## Proteins co-purifying with Flag-tagged wild-type CtBP1 from human HTB17 glioblastoma cells

Human HTB17 glioblastoma cells were engineered to express 3xFlag-tagged wild-type CtBP1 or an empty 3xFlag vector. Lysates were then captured on anti-Flag beads, and the bound proteins were identified by spectral counting. CtBP1 is an NADH-sensing transcriptional corepressor that recruits chromatin-modifying enzymes through a cleft that binds PXDLS-motif partner proteins.

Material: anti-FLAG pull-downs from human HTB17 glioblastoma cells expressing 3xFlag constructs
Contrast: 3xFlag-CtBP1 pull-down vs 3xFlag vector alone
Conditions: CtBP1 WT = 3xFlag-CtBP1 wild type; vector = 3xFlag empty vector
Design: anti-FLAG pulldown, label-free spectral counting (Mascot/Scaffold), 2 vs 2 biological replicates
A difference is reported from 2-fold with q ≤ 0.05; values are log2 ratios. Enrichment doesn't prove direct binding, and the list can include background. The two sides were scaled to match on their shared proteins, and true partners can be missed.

Of 430 proteins compared, 1 was enriched.

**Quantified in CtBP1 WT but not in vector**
CTBP1 [Q13363]: 2/2 replicates

The bait itself, CtBP1, stood clearly above the empty-vector background. Spectral counting of a small number of pull-downs has little power, so known CtBP1 partners may be present without separating from background here.